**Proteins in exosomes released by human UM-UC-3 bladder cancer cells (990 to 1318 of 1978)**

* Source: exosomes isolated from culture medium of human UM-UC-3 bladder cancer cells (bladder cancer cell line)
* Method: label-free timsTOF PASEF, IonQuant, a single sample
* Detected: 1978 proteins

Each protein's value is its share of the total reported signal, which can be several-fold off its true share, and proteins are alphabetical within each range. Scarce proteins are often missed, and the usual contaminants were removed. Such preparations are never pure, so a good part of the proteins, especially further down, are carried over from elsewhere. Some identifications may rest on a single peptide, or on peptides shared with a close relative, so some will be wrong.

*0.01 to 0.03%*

| gene | accession | protein name | known location |
| --- | --- | --- | --- |
| ABCD3 | P28288 | ATP-binding cassette sub-family D member 3 | peroxisome |
| ABCF1 | Q8NE71 | ATP-binding cassette sub-family F member 1 | cytoplasm and nucleus |
| ABCF2 | Q9UG63 | ATP-binding cassette sub-family F member 2 |  |
| ACTL6A | O96019 | Actin-like protein 6A | nucleus |
| ADD2 | P35612 | Beta-adducin | cytoplasm and cytoskeleton |
| ADK | P55263 | Adenosine kinase | nucleus and cytoplasm |
| ADSL | P30566 | Adenylosuccinate lyase |  |
| AGPS | O00116 | Alkyldihydroxyacetonephosphate synthase, peroxisomal | peroxisome |
| AHSA1 | O95433 | Activator of 90 kDa heat shock protein ATPase homolog 1 | cytoplasm and cytosol |
| AIMP1 | Q12904 | Aminoacyl tRNA synthase complex-interacting multifunctional protein 1 | nucleus and cytoplasm |
| AKR7A2 | O43488 | Aflatoxin B1 aldehyde reductase member 2 | mitochondrion and Golgi |
| ALYREF | Q86V81 | THO complex subunit 4 | nucleus and cytoplasm |
| AMY1B | P0DTE7 | Alpha-amylase 1B | secreted |
| ANK1 | P16157 | Ankyrin-1 | cytoplasm and cytoskeleton |
| ANXA3 | P12429 | Annexin A3 |  |
| ANXA8 | P13928 | Annexin A8 |  |
| AOC3 | Q16853 | Amine oxidase [copper-containing] 3 | cell membrane |
| AP2S1 | P53680 | AP-2 complex subunit sigma | cell membrane and membrane |
| APEX1 | P27695 | DNA repair nuclease/redox regulator APEX1 | nucleus and nucleolus |
| ARCN1 | P48444 | Coatomer subunit delta | cytoplasm and Golgi |
| ARG1 | P05089 | Arginase-1 | cytoplasm and cytoplasmic granule |
| ARHGAP1 | Q07960 | Rho GTPase-activating protein 1 | cytoplasm |
| ARL3 | P36405 | ADP-ribosylation factor-like protein 3 | Golgi and cytoplasm |
| ARPC1A | Q92747 | Actin-related protein 2/3 complex subunit 1A | cytoplasm and cytoskeleton |
| ARPC3 | O15145 | Actin-related protein 2/3 complex subunit 3 | cytoplasm and cytoskeleton |
| ARPC4 | P59998 | Actin-related protein 2/3 complex subunit 4 | cytoplasm and cytoskeleton |
| ASS1 | P00966 | Argininosuccinate synthase | cytoplasm and cytosol |
| ATP6V0D1 | P61421 | V-type proton ATPase subunit d 1 | membrane and lysosome |
| ATP6V1G1 | O75348 | V-type proton ATPase subunit G 1 | apical cell membrane |
| BCAT1 | P54687 | Branched-chain-amino-acid aminotransferase, cytosolic | cytoplasm |
| BLMH | Q13867 | Bleomycin hydrolase | cytoplasm and cytoplasmic granule |
| BLVRA | P53004 | Biliverdin reductase A | cytoplasm and cytosol |
| BOLA2B | BOLA2B |  |  |
| BPNT2 | Q9NX62 | Golgi-resident adenosine 3',5'-bisphosphate 3'-phosphatase | Golgi |
| CAB39 | Q9Y376 | Calcium-binding protein 39 | cytoplasm |
| CARHSP1 | Q9Y2V2 | Calcium-regulated heat-stable protein 1 | cytoplasm and p-body |
| CARS1 | P49589 | Cysteine--tRNA ligase, cytoplasmic | cytoplasm |
| CBX5 | P45973 | Chromobox protein homolog 5 | nucleus and chromosome |
| CCAR1 | Q8IX12 | Cell division cycle and apoptosis regulator protein 1 | cytoplasm and perinuclear region |
| CCN1 | O00622 | CCN family member 1 | secreted |
| CD276 | Q5ZPR3 | CD276 antigen | membrane |
| CD46 | P15529 | Membrane cofactor protein | cytoplasmic vesicle and secretory vesicle |
| CDK4 | P11802 | Cyclin-dependent kinase 4 | cytoplasm and nucleus |
| CDK6 | Q00534 | Cyclin-dependent kinase 6 | cytoplasm and nucleus |
| CELF1 | Q92879 | CUGBP Elav-like family member 1 | nucleus and cytoplasm |
| CKAP5 | Q14008 | Cytoskeleton-associated protein 5 | cytoplasm and cytoskeleton |
| CLUH | O75153 | Clustered mitochondria protein homolog | cytoplasm and cytoplasmic granule |
| CMPK1 | P30085 | UMP-CMP kinase | nucleus and cytoplasm |
| COL10A1 | Q03692 | Collagen alpha-1(X) chain | secreted and extracellular space |
| COPE | O14579 | Coatomer subunit epsilon | cytoplasm and Golgi |
| COPS2 | P61201 | COP9 signalosome complex subunit 2 | cytoplasm and nucleus |
| COPS4 | Q9BT78 | COP9 signalosome complex subunit 4 | cytoplasm and nucleus |
| COPS6 | Q7L5N1 | COP9 signalosome complex subunit 6 | nucleus and cytoplasm |
| COPS8 | Q99627 | COP9 signalosome complex subunit 8 | cytoplasm and nucleus |
| COPZ1 | P61923 | Coatomer subunit zeta-1 | cytoplasm and Golgi |
| CORO1A | P31146 | Coronin-1A | cytoplasm and cytoskeleton |
| CORO1B | Q9BR76 | Coronin-1B | cytoplasm and cytoskeleton |
| COTL1 | Q14019 | Coactosin-like protein | cytoplasm and cytoskeleton |
| CRKL | P46109 | Crk-like protein |  |
| CRYZ | Q08257 | Quinone oxidoreductase | cytoplasm |
| CSNK2A2 | P19784 | Casein kinase II subunit alpha' | nucleus and cytoplasm |
| CSRP1 | P21291 | Cysteine and glycine-rich protein 1 | nucleus |
| CTBP2 | P56545 | C-terminal-binding protein 2 | nucleus and synapse |
| CYB5R3 | P00387 | NADH-cytochrome b5 reductase 3 | endoplasmic reticulum and mitochondrion |
| DAGLB | Q8NCG7 | Diacylglycerol lipase-beta | cell membrane |
| DAZAP1 | Q96EP5 | DAZ-associated protein 1 | cytoplasm and nucleus |
| DCTN2 | Q13561 | Dynactin subunit 2 | cytoplasm and cytoskeleton |
| DDT | P30046 | D-dopachrome decarboxylase | cytoplasm |
| DDX19A | Q9NUU7 | ATP-dependent RNA helicase DDX19A | cytoplasm and nucleus |
| DDX6 | P26196 | Probable ATP-dependent RNA helicase DDX6 | cytoplasm and p-body |
| DNAJB11 | Q9UBS4 | DnaJ homolog subfamily B member 11 | endoplasmic reticulum |
| DNAJC7 | Q99615 | DnaJ homolog subfamily C member 7 | cytoplasm and nucleus |
| DSG2 | Q14126 | Desmoglein-2 | cell membrane and cell junction |
| DUT | P33316 | Deoxyuridine 5'-triphosphate nucleotidohydrolase, mitochondrial | nucleus and mitochondrion |
| EBP | Q15125 | 3-beta-hydroxysteroid-Delta(8),Delta(7)-isomerase | endoplasmic reticulum and nucleus |
| ECE1 | P42892 | Endothelin-converting enzyme 1 | cell membrane |
| EDIL3 | O43854 | EGF-like repeat and discoidin I-like domain-containing protein 3 | secreted |
| EFHD2 | Q96C19 | EF-hand domain-containing protein D2 | membrane raft |
| EIF2A | Q9BY44 | Eukaryotic translation initiation factor 2A |  |
| EIF2B5 | Q13144 | Translation initiation factor eIF2B subunit epsilon | cytoplasm and cytosol |
| EIF2S1 | P05198 | Eukaryotic translation initiation factor 2 subunit 1 | cytoplasm and stress granule |
| EIF2S3 | P41091 | Eukaryotic translation initiation factor 2 subunit 3 | cytoplasm and cytosol |
| EIF3J | O75822 | Eukaryotic translation initiation factor 3 subunit J | cytoplasm |
| EIF5 | P55010 | Eukaryotic translation initiation factor 5 | cytoplasm |
| EPHB4 | P54760 | Ephrin type-B receptor 4 | cell membrane |
| EPN1 | Q9Y6I3 | Epsin-1 | cytoplasm and cell membrane |
| ERCC6L | Q2NKX8 | DNA excision repair protein ERCC-6-like | chromosome and centromere |
| EXOC1 | Q9NV70 | Exocyst complex component 1 | midbody and midbody ring |
| EXOC3 | O60645 | Exocyst complex component 3 | cytoplasm and perinuclear region |
| EXOC4 | Q96A65 | Exocyst complex component 4 | midbody and midbody ring |
| EXOC5 | O00471 | Exocyst complex component 5 | cytoplasm and midbody |
| EXT1 | Q16394 | Exostosin-1 | Golgi and endoplasmic reticulum |
| FAM120A | Q9NZB2 | Constitutive coactivator of PPAR-gamma-like protein 1 | cytoplasm and cell membrane |
| FARSB | Q9NSD9 | Phenylalanine--tRNA ligase beta subunit | cytoplasm |
| FEN1 | P39748 | Flap endonuclease 1 | nucleus and nucleolus |
| FGL1 | Q08830 | Fibrinogen-like protein 1 | secreted |
| FLNB | O75369 | Filamin-B | cytoplasm and cell cortex |
| FLOT2 | Q14254 | Flotillin-2 | cell membrane and membrane |
| FOCAD | Q5VW36 | Focadhesin | cell junction and focal adhesion |
| G3BP2 | Q9UN86 | Ras GTPase-activating protein-binding protein 2 | cytoplasm and stress granule |
| GAK | O14976 | Cyclin-G-associated kinase | cytoplasm and perinuclear region |
| GET3 | O43681 | ATPase GET3 | cytoplasm and endoplasmic reticulum |
| GGCT | O75223 | Gamma-glutamylcyclotransferase |  |
| GGH | Q92820 | Gamma-glutamyl hydrolase | secreted and extracellular space |
| GJC1 | P36383 | Gap junction gamma-1 protein | cell membrane and cell junction |
| GLO1 | Q04760 | Lactoylglutathione lyase |  |
| GNE | Q9Y223 | Bifunctional UDP-N-acetylglucosamine 2-epimerase/N-acetylmannosamine kinase | cytoplasm and cytosol |
| GNPNAT1 | Q96EK6 | Glucosamine 6-phosphate N-acetyltransferase | Golgi and endosome membrane |
| GOLIM4 | O00461 | Golgi integral membrane protein 4 | Golgi and endosome membrane |
| GPC1 | P35052 | Glypican-1 | cell membrane and endosome |
| GPR107 | Q5VW38 | Protein GPR107 | cell membrane and Golgi |
| GPX4 | P36969 | Phospholipid hydroperoxide glutathione peroxidase GPX4 | mitochondrion and cytoplasm |
| GRB2 | P62993 | Growth factor receptor-bound protein 2 | nucleus and cytoplasm |
| GRWD1 | Q9BQ67 | Glutamate-rich WD repeat-containing protein 1 | nucleus and nucleolus |
| GSTM3 | P21266 | Glutathione S-transferase Mu 3 | cytoplasm |
| GTF2I | P78347 | General transcription factor II-I | cytoplasm and nucleus |
| GTPBP4 | Q9BZE4 | GTP-binding protein 4 | nucleus and nucleolus |
| GYG1 | P46976 | Glycogenin-1 | cytoplasm and nucleus |
| GYS1 | P13807 | Glycogen [starch] synthase, muscle |  |
| H1-10 | Q92522 | Histone H1.10 | nucleus and chromosome |
| HARS1 | P12081 | Histidine--tRNA ligase, cytoplasmic | cytoplasm |
| HAT1 | O14929 | Histone acetyltransferase type B catalytic subunit | nucleus and mitochondrion |
| HDGFL2 | Q7Z4V5 | Hepatoma-derived growth factor-related protein 2 | nucleus and cytoplasm |
| HDGFL3 | Q9Y3E1 | Hepatoma-derived growth factor-related protein 3 | nucleus |
| HEBP1 | Q9NRV9 | Heme-binding protein 1 | cytoplasm |
| HERC4 | Q5GLZ8 | Probable E3 ubiquitin-protein ligase HERC4 | cytoplasm and cytosol |
| HEXB | P07686 | Beta-hexosaminidase subunit beta | lysosome and cytoplasmic vesicle |
| HGFAC | Q04756 | Hepatocyte growth factor activator serine protease | secreted |
| HINT1 | P49773 | Adenosine 5'-monophosphoramidase HINT1 | cytoplasm and nucleus |
| HNRNPDL | O14979 | Heterogeneous nuclear ribonucleoprotein D-like | nucleus and cytoplasm |
| HNRNPH3 | P31942 | Heterogeneous nuclear ribonucleoprotein H3 | nucleus |
| HNRNPUL1 | Q9BUJ2 | Heterogeneous nuclear ribonucleoprotein U-like protein 1 | nucleus |
| HNRNPUL2 | Q1KMD3 | Heterogeneous nuclear ribonucleoprotein U-like protein 2 | nucleus |
| HP1BP3 | Q5SSJ5 | Heterochromatin protein 1-binding protein 3 | nucleus and chromosome |
| HSD17B10 | Q99714 | 3-hydroxyacyl-CoA dehydrogenase type-2 | mitochondrion |
| HSPBP1 | Q9NZL4 | Hsp70-binding protein 1 |  |
| IFITM3 | Q01628 | Interferon-induced transmembrane protein 3 | cell membrane and late endosome membrane |
| IGF2BP3 | O00425 | Insulin-like growth factor 2 mRNA-binding protein 3 | nucleus and cytoplasm |
| ILF3 | Q12906 | Interleukin enhancer-binding factor 3 | nucleus and nucleolus |
| IMMT | Q16891 | MICOS complex subunit MIC60 | mitochondrion |
| IMUP | Q9GZP8 | Immortalization up-regulated protein | nucleus |
| IPO4 | Q8TEX9 | Importin-4 | cytoplasm and nucleus |
| IPO9 | Q96P70 | Importin-9 | cytoplasm and nucleus |
| ITCH | Q96J02 | E3 ubiquitin-protein ligase Itchy homolog | cell membrane and cytoplasm |
| ITPA | Q9BY32 | Inosine triphosphate pyrophosphatase | cytoplasm |
| KDELR1 | P24390 | ER lumen protein-retaining receptor 1 | Golgi and cytoplasmic vesicle |
| KHDRBS1 | Q07666 | KH domain-containing, RNA-binding, signal transduction-associated protein 1 | nucleus and cytoplasm |
| KIF11 | P52732 | Kinesin-like protein KIF11 | cytoplasm and cytoskeleton |
| KIF4A | O95239 | Chromosome-associated kinesin KIF4A | nucleus and cytoplasm |
| KIRREL1 | Q96J84 | Kin of IRRE-like protein 1 | cell membrane |
| KPNA4 | O00629 | Importin subunit alpha-3 | cytoplasm and nucleus |
| LAMA2 | P24043 | Laminin subunit alpha-2 | secreted and extracellular space |
| LAMC1 | P11047 | Laminin subunit gamma-1 | secreted and extracellular space |
| LAP3 | P28838 | Cytosol aminopeptidase | cytoplasm |
| LARP1 | Q6PKG0 | La-related protein 1 | cytoplasm and cytoplasmic granule |
| LONP1 | P36776 | Lon protease homolog, mitochondrial | mitochondrion |
| LPP | Q93052 | Lipoma-preferred partner | nucleus and cytoplasm |
| LRP1 | Q07954 | Prolow-density lipoprotein receptor-related protein 1 | cell membrane and membrane |
| LRRC47 | Q8N1G4 | Leucine-rich repeat-containing protein 47 |  |
| LRRC59 | Q96AG4 | Leucine-rich repeat-containing protein 59 | microsome membrane and endoplasmic reticulum |
| LUM | P51884 | Lumican | secreted and extracellular space |
| LYPLA1 | O75608 | Acyl-protein thioesterase 1 | cytoplasm and cell membrane |
| MAP1B | P46821 | Microtubule-associated protein 1B | cytoplasm and cytoskeleton |
| MAP2K1 | Q02750 | Dual specificity mitogen-activated protein kinase kinase 1 | cytoplasm and cytoskeleton |
| MAPK3 | P27361 | Mitogen-activated protein kinase 3 | cytoplasm and nucleus |
| MAT2B | Q9NZL9 | Methionine adenosyltransferase 2 subunit beta |  |
| MCM2 | P49736 | DNA replication licensing factor MCM2 | nucleus and chromosome |
| MET | P08581 | Hepatocyte growth factor receptor | membrane and secreted |
| METAP2 | P50579 | Methionine aminopeptidase 2 | cytoplasm |
| MRE11 | P49959 | Double-strand break repair protein MRE11 | nucleus and chromosome |
| MRTO4 | Q9UKD2 | mRNA turnover protein 4 homolog | nucleus and nucleolus |
| MTPN | P58546 | Myotrophin | cytoplasm and nucleus |
| MYBBP1A | Q9BQG0 | Myb-binding protein 1A | cytoplasm and nucleus |
| MYG1 | Q9HB07 | MYG1 exonuclease | nucleus and nucleoplasm |
| MYL1 | P05976 | Myosin light chain 1/3, skeletal muscle isoform |  |
| NAA10 | P41227 | N-alpha-acetyltransferase 10 | cytoplasm and nucleus |
| NAE1 | Q13564 | NEDD8-activating enzyme E1 regulatory subunit | cell membrane |
| NANS | Q9NR45 | N-acetylneuraminate-9-phosphate synthase |  |
| NAPG | Q99747 | Gamma-soluble NSF attachment protein | membrane and Golgi |
| NCBP1 | Q09161 | Nuclear cap-binding protein subunit 1 | nucleus and cytoplasm |
| NECTIN2 | Q92692 | Nectin-2 | cell membrane |
| NEK9 | Q8TD19 | Serine/threonine-protein kinase Nek9 | cytoplasm and nucleus |
| NPC1 | O15118 | NPC intracellular cholesterol transporter 1 | late endosome membrane and lysosome |
| NPEPPS | P55786 | Puromycin-sensitive aminopeptidase | cytoplasm and cytosol |
| NRBP1 | Q9UHY1 | Nuclear receptor-binding protein | cytoplasm and cell cortex |
| NUDC | Q9Y266 | Nuclear migration protein nudC | cytoplasm and cytoskeleton |
| OGT | O15294 | UDP-N-acetylglucosamine--peptide N-acetylglucosaminyltransferase 110 kDa subunit | nucleus and cytoplasm |
| ORAI1 | Q96D31 | Calcium release-activated calcium channel protein 1 | cell membrane and basolateral cell membrane |
| PACSIN2 | Q9UNF0 | Protein kinase C and casein kinase substrate in neurons protein 2 | cytoplasm and cytoskeleton |
| PALS2 | Q9NZW5 | Protein PALS2 | membrane |
| PARP1 | P09874 | Poly [ADP-ribose] polymerase 1 | chromosome and nucleus |
| PDAP1 | Q13442 | 28 kDa heat- and acid-stable phosphoprotein |  |
| PDCD10 | Q9BUL8 | Programmed cell death protein 10 | cytoplasm and Golgi |
| PDLIM1 | O00151 | PDZ and LIM domain protein 1 | cytoplasm and cytoskeleton |
| PDS5A | Q29RF7 | Sister chromatid cohesion protein PDS5 homolog A | nucleus |
| PEBP1 | P30086 | Phosphatidylethanolamine-binding protein 1 | cytoplasm |
| PELO | Q9BRX2 | Protein pelota homolog | cytoplasm |
| PEPD | P12955 | Xaa-Pro dipeptidase |  |
| PFDN1 | O60925 | Prefoldin subunit 1 |  |
| PFDN5 | Q99471 | Prefoldin subunit 5 | nucleus and cytoplasm |
| PGM1 | P36871 | Phosphoglucomutase-1 | cytoplasm |
| PGRMC1 | O00264 | Membrane-associated progesterone receptor component 1 | microsome membrane and smooth endoplasmic reticulum membrane |
| PGRMC2 | O15173 | Membrane-associated progesterone receptor component 2 | membrane and nucleus |
| PIK3C2A | O00443 | Phosphatidylinositol 4-phosphate 3-kinase C2 domain-containing subunit alpha | cell membrane and cytoplasmic vesicle |
| PLAU | P00749 | Urokinase-type plasminogen activator | secreted |
| PLCB3 | Q01970 | 1-phosphatidylinositol 4,5-bisphosphate phosphodiesterase beta-3 | cytoplasm and membrane |
| PLIN3 | O60664 | Perilipin-3 | lipid droplet and endosome membrane |
| PLSCR1 | O15162 | Phospholipid scramblase 1 | cell membrane and nucleus |
| PMVK | Q15126 | Phosphomevalonate kinase | cytoplasm and cytosol |
| PPP2R1B | P30154 | Serine/threonine-protein phosphatase 2A 65 kDa regulatory subunit A beta isoform |  |
| PPP3CA | Q08209 | Protein phosphatase 3 catalytic subunit alpha | cytoplasm and cell membrane |
| PPP5C | P53041 | Serine/threonine-protein phosphatase 5 | nucleus and cytoplasm |
| PPP6C | O00743 | Serine/threonine-protein phosphatase 6 catalytic subunit | mitochondrion and cytoplasm |
| PRPF19 | Q9UMS4 | Pre-mRNA-processing factor 19 | nucleus and nucleoplasm |
| PRPS2 | P11908 | Ribose-phosphate pyrophosphokinase 2 |  |
| PRPSAP2 | O60256 | Phosphoribosyl pyrophosphate synthase-associated protein 2 |  |
| PRSS23 | O95084 | Serine protease 23 | secreted |
| PSMA1 | P25786 | Proteasome subunit alpha type-1 | cytoplasm and nucleus |
| PSMA3 | P25788 | Proteasome subunit alpha type-3 | cytoplasm and nucleus |
| PSMB2 | P49721 | Proteasome subunit beta type-2 | cytoplasm and nucleus |
| PSMF1 | Q92530 | Proteasome inhibitor PI31 subunit | cytoplasm and endoplasmic reticulum |
| PSPC1 | Q8WXF1 | Paraspeckle component 1 | nucleus and nucleolus |
| PTMA | P06454 | Prothymosin alpha | nucleus |
| PTP4A2 | Q12974 | Protein tyrosine phosphatase type IVA 2 | cell membrane and early endosome |
| PTPN1 | P18031 | Tyrosine-protein phosphatase non-receptor type 1 | endoplasmic reticulum |
| PTPN23 | Q9H3S7 | Tyrosine-protein phosphatase non-receptor type 23 | nucleus and cytoplasm |
| PTPRC | P08575 | Receptor-type tyrosine-protein phosphatase C | cell membrane and membrane raft |
| PTPRG | P23470 | Receptor-type tyrosine-protein phosphatase gamma | membrane |
| PUF60 | Q9UHX1 | Poly(U)-binding-splicing factor PUF60 | nucleus |
| PUM3 | Q15397 | Pumilio homolog 3 | nucleus and nucleolus |
| PYCR3 | Q53H96 | Pyrroline-5-carboxylate reductase 3 | cytoplasm |
| QSOX2 | Q6ZRP7 | Sulfhydryl oxidase 2 | membrane and secreted |
| RAB34 | RAB34 |  |  |
| RAB9A | P51151 | Ras-related protein Rab-9A | cell membrane and endoplasmic reticulum |
| RABGAP1 | Q9Y3P9 | Rab GTPase-activating protein 1 | cytoplasm and cytosol |
| RBBP4 | Q09028 | Histone-binding protein RBBP4 | nucleus and chromosome |
| RBBP7 | Q16576 | Histone-binding protein RBBP7 | nucleus |
| RBM14 | Q96PK6 | RNA-binding protein 14 | nucleus and nucleolus |
| RBMX | P38159 | RNA-binding motif protein, X chromosome | nucleus |
| RCN1 | Q15293 | Reticulocalbin-1 | endoplasmic reticulum |
| REEP5 | Q00765 | Receptor expression-enhancing protein 5 | endoplasmic reticulum and sarcoplasmic reticulum membrane |
| RER1 | O15258 | Protein RER1 | Golgi |
| RFC2 | P35250 | Replication factor C subunit 2 | nucleus |
| RPL29 | P47914 | Large ribosomal subunit protein eL29 | cytoplasm |
| RPL34 | P49207 | Large ribosomal subunit protein eL34 | cytoplasm and cytosol |
| RPL38 | P63173 | Large ribosomal subunit protein eL38 | cytoplasm |
| RPS10 | P46783 | Small ribosomal subunit protein eS10 | cytoplasm and nucleus |
| RPS17 | P08708 | Small ribosomal subunit protein eS17 | cytoplasm and nucleus |
| RPS21 | P63220 | Small ribosomal subunit protein eS21 | cytoplasm and cytosol |
| RPS7 | P62081 | Small ribosomal subunit protein eS7 | cytoplasm and cytoskeleton |
| RRM1 | P23921 | Ribonucleoside-diphosphate reductase large subunit | cytoplasm |
| RTRAF | Q9Y224 | RNA transcription, translation and transport factor protein | nucleus and cytoplasm |
| S100A13 | Q99584 | Protein S100-A13 | cytoplasm and secreted |
| SBDS | Q9Y3A5 | Ribosome maturation protein SBDS | cytoplasm and nucleus |
| SCFD1 | Q8WVM8 | Sec1 family domain-containing protein 1 | cytoplasm and endoplasmic reticulum |
| SEC23A | Q15436 | Protein transport protein Sec23A | cytoplasmic vesicle and copii-coated vesicle membrane |
| SEC23B | Q15437 | Protein transport protein Sec23B | cytoplasmic vesicle and copii-coated vesicle membrane |
| SERBP1 | Q8NC51 | SERPINE1 mRNA-binding protein 1 | cytoplasm and nucleus |
| SF3A3 | Q12874 | Splicing factor 3A subunit 3 | nucleus |
| SF3B2 | Q13435 | Splicing factor 3B subunit 2 | nucleus |
| SH3GL1 | Q99961 | Endophilin-A2 | cytoplasm and early endosome membrane |
| SKP1 | P63208 | S-phase kinase-associated protein 1 |  |
| SLC4A7 | Q9Y6M7 | Sodium bicarbonate cotransporter 3 | basolateral cell membrane and apical cell membrane |
| SLK | Q9H2G2 | STE20-like serine/threonine-protein kinase | cytoplasm |
| SMARCA5 | O60264 | SWI/SNF-related matrix-associated actin-dependent regulator of chromatin subfamily A member 5 | nucleus and chromosome |
| SMOC1 | Q9H4F8 | SPARC-related modular calcium-binding protein 1 | secreted and extracellular space |
| SNRNP200 | O75643 | U5 small nuclear ribonucleoprotein 200 kDa helicase | nucleus |
| SNX17 | Q15036 | Sorting nexin-17 | cytoplasm and early endosome |
| SNX5 | Q9Y5X3 | Sorting nexin-5 | endosome and early endosome |
| SPAG9 | O60271 | C-Jun-amino-terminal kinase-interacting protein 4 | cytoplasm and perinuclear region |
| SRM | P19623 | Spermidine synthase |  |
| SRP68 | Q9UHB9 | Signal recognition particle subunit SRP68 | cytoplasm and nucleus |
| SRP72 | O76094 | Signal recognition particle subunit SRP72 | cytoplasm and endoplasmic reticulum |
| SRPK1 | Q96SB4 | SRSF protein kinase 1 | cytoplasm and nucleus |
| SRRT | Q9BXP5 | Serrate RNA effector molecule homolog | nucleus and nucleoplasm |
| SRSF10 | O75494 | Serine/arginine-rich splicing factor 10 | nucleus and cytoplasm |
| SRSF11 | Q05519 | Serine/arginine-rich splicing factor 11 | nucleus |
| SSBP1 | Q04837 | Single-stranded DNA-binding protein, mitochondrial | mitochondrion |
| STAT1 | P42224 | Signal transducer and activator of transcription 1-alpha/beta | cytoplasm and nucleus |
| STK10 | O94804 | Serine/threonine-protein kinase 10 | cell membrane |
| STX12 | Q86Y82 | Syntaxin-12 | endosome membrane and Golgi |
| STX8 | Q9UNK0 | Syntaxin-8 | membrane |
| SUGT1 | Q9Y2Z0 | Protein SGT1 homolog | cytoplasm and nucleus |
| SUMO2 | P61956 | Small ubiquitin-related modifier 2 | nucleus and pml body |
| SUPT5H | O00267 | Transcription elongation factor SPT5 | nucleus |
| TBK1 | Q9UHD2 | Serine/threonine-protein kinase TBK1 | cytoplasm |
| TGFB1 | P01137 | Transforming growth factor beta-1 proprotein | secreted and extracellular space |
| TGFBI | Q15582 | Transforming growth factor-beta-induced protein ig-h3 | secreted and extracellular space |
| THRAP3 | Q9Y2W1 | Thyroid hormone receptor-associated protein 3 | nucleus and nucleoplasm |
| TJP1 | Q07157 | Tight junction protein 1 | cell membrane and cell junction |
| TMED5 | Q9Y3A6 | Transmembrane emp24 domain-containing protein 5 | endoplasmic reticulum and Golgi |
| TMED9 | Q9BVK6 | Transmembrane emp24 domain-containing protein 9 | endoplasmic reticulum and Golgi |
| TMEM165 | Q9HC07 | Putative divalent cation/proton antiporter TMEM165 | Golgi |
| TMPO | TMPO |  |  |
| TMX3 | Q96JJ7 | Protein disulfide-isomerase TMX3 | endoplasmic reticulum |
| TOM1L1 | O75674 | TOM1-like protein 1 | Golgi and endosome membrane |
| TOMM34 | Q15785 | Mitochondrial import receptor subunit TOM34 | cytoplasm and mitochondrion |
| TOP2B | Q02880 | DNA topoisomerase 2-beta | nucleus and nucleolus |
| TPP1 | O14773 | Tripeptidyl-peptidase 1 | lysosome and melanosome |
| TPP2 | P29144 | Tripeptidyl-peptidase 2 | cytoplasm and nucleus |
| TPR | P12270 | Nucleoprotein TPR | nucleus and nuclear pore complex |
| TPT1 | P13693 | Translationally-controlled tumor protein | cytoplasm |
| TRIM25 | Q14258 | E3 ubiquitin/ISG15 ligase TRIM25 | cytoplasm and stress granule |
| TSN | Q15631 | Translin | cytoplasm and nucleus |
| TSPAN14 | Q8NG11 | Tetraspanin-14 | cell membrane |
| TSPAN6 | O43657 | Tetraspanin-6 | membrane |
| TSPAN9 | O75954 | Tetraspanin-9 | membrane |
| TSR1 | Q2NL82 | Pre-rRNA-processing protein TSR1 homolog | nucleus and nucleolus |
| TWF2 | Q6IBS0 | Twinfilin-2 | cytoplasm and cytoskeleton |
| TXNL1 | O43396 | Thioredoxin-like protein 1 | cytoplasm and nucleus |
| TYMP | P19971 | Thymidine phosphorylase |  |
| UCHL3 | P15374 | Ubiquitin carboxyl-terminal hydrolase isozyme L3 | cytoplasm |
| UPF1 | Q92900 | Regulator of nonsense transcripts 1 | cytoplasm and p-body |
| USP14 | P54578 | Ubiquitin carboxyl-terminal hydrolase 14 | cytoplasm and cell membrane |
| USP15 | Q9Y4E8 | Ubiquitin carboxyl-terminal hydrolase 15 | cytoplasm and nucleus |
| USP39 | Q53GS9 | Ubiquitin carboxyl-terminal hydrolase 39 | nucleus |
| USP7 | Q93009 | Ubiquitin carboxyl-terminal hydrolase 7 | nucleus and cytoplasm |
| VANGL1 | Q8TAA9 | Vang-like protein 1 | cell membrane |
| VAPA | Q9P0L0 | Vesicle-associated membrane protein-associated protein A | endoplasmic reticulum and cell membrane |
| VARS1 | P26640 | Valine--tRNA ligase |  |
| VASP | P50552 | Vasodilator-stimulated phosphoprotein | cytoplasm and cytoskeleton |
| VBP1 | P61758 | Prefoldin subunit 3 | cytoplasm and nucleus |
| WARS1 | P23381 | Tryptophan--tRNA ligase, cytoplasmic | cytoplasm |
| WDFY1 | Q8IWB7 | WD repeat and FYVE domain-containing protein 1 | early endosome |
| XPNPEP1 | Q9NQW7 | Xaa-Pro aminopeptidase 1 | cytoplasm and cytosol |
| XPOT | O43592 | Exportin-T | nucleus and cytoplasm |
| YARS1 | P54577 | Tyrosine--tRNA ligase, cytoplasmic | cytoplasm and nucleus |
| ZNF207 | O43670 | BUB3-interacting and GLEBS motif-containing protein ZNF207 | nucleus and chromosome |
| ZYX | Q15942 | Zyxin | cytoplasm and cytoskeleton |